TCDM_02494 – Serine-palmitoyl-CoA transferase, Trypanosoma cruzi [V5BLV3]

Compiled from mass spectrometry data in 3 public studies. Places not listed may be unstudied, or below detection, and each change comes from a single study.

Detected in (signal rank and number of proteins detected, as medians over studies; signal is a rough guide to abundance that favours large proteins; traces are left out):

* cultured cells | no. 850 of 1900 (1 study)
* cultured cells | no. 1100 of 3200 (3 studies, 570 to 1700)

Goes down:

* Trypanosoma cruzi Sylvio X10 metacyclic trypomastigotes purified from culture vs Trypanosoma cruzi Sylvio X10 epimastigotes from axenic culture | metacyclic trypomastigotes vs epimastigotes | 4.1x (n=4)
* Trypanosoma cruzi Sylvio X10 amastigotes purified from infected H9-C2 cardiomyocyte cultures vs Trypanosoma cruzi Sylvio X10 epimastigotes from axenic culture | amastigotes vs epimastigotes | 5.6x (n=4)
* Trypanosoma cruzi Sylvio X10 cell culture-derived trypomastigotes from infected H9-C2 cardiomyocyte cultures vs Trypanosoma cruzi Sylvio X10 epimastigotes from axenic culture | cell-derived trypomastigotes vs epimastigotes | 3.7x (n=4)